Nuak1 – NUAK family SNF1-like kinase 1 in Mus musculus [Q641K5]

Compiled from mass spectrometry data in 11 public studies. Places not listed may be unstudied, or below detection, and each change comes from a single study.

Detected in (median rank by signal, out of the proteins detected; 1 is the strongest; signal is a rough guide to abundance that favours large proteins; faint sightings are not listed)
- hippocampus  rank 4000 of 7700 (3 studies, 3000 to 5800)
- microglia  rank 4700 of 7000 (1 study)
- brain  rank 6000 of 9700 (2 studies, 5500 to 6600)

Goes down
- mouse Hepa1-6 hepatoma cells | 6-AN/Cys@ZIF-8 (24 h) vs untreated | quantified only in control (n=4)

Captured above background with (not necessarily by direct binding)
- biotin-phenol proximity-labeled streptavidin pull-downs from AAV-infected primary mouse cortical neurons | APEX2-CDK3 proximity labeling vs control AAV | quantified only in APEX2-CDK3 (n=3)
- microcystin-LR bead pull-downs from mouse embryonic fibroblasts | microcystin-LR beads vs empty beads, double knockout cells | 3.7× (n=3)
- biotinylated proteins captured from hippocampal CA1 pyramidal neurons of mice | PSD95 intrabody-TurboID vs control TurboID, wild-type mice, 1 month | 2.9× (n=4)
- biotinylated proteins captured from hippocampal CA1 pyramidal neurons of mice | PSD95 intrabody-TurboID vs control TurboID, AppNL-G-F mice, 1 month | 2.4× (n=4)
- biotinylated proteins captured from hippocampal CA1 pyramidal neurons of mice | Homer1 intrabody-TurboID vs control TurboID | 4.3× (n=4)

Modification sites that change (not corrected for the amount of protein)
- S389 phosphorylation (Q641K5): ULK1/ULK2 double knockout mouse embryonic fibroblasts | HBSS starvation (1 h) vs fed DMEM, in ULK1-re-expressing cells | 1.7× lower (n=5)
- S389 phosphorylation (Q641K5): hippocampus of adult male C57BL/6N mice | pilocarpine-induced status epilepticus vs mock treatment, both 24 h after, diazepam given to both | 1.4× lower (n=4)